Title: PEBP4 (Phosphatidylethanolamine-binding protein 4) in Bos taurus

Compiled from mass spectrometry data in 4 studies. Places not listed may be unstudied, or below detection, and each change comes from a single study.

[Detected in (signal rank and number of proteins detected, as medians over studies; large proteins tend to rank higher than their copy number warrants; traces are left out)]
  sperm [#72 of 1700 (3 studies, 51 to 180)]

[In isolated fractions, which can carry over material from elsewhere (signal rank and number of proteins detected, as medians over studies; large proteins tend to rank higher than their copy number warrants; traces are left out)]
  seminal plasma, extracellular vesicles [#240 of 1800 (1 study)]
  uterine fluid, extracellular vesicles [#430 of 2100 (1 study)]